## Hyaluronidase (HYAL1), Canis lupus [F1PSX9]

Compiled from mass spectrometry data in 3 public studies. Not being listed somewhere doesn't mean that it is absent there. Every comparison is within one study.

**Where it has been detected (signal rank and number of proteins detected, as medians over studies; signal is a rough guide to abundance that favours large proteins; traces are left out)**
* cerebrospinal fluid; no. 380 of 1000 (1 study)
* endothelial colony-forming cells; no. 2100 of 7200 (1 study)

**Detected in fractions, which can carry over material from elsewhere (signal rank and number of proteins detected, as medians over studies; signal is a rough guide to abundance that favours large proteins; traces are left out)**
* cerebrospinal fluid, extracellular vesicles; no. 260 of 1300 (1 study)

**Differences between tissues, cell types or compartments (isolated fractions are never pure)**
* duodenum vs stomach — gastrointestinal mucus from dogs — quantified only in Stomach (n=2)